# CTHT_0026540 YEATS domain-containing protein, Chaetomium thermophilum [G0S6K5]

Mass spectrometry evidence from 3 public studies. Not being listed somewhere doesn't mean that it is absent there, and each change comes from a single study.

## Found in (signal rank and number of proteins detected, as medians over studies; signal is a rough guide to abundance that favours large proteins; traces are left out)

• cultured cells [no. 1000 of 5000 (1 study)]
• mycelium [no. 2100 of 3700 (1 study)]

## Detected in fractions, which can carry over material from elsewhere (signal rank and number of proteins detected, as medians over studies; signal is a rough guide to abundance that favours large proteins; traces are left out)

• cultured cells, high-molecular-weight SEC fractions [no. 500 of 3000 (1 study)]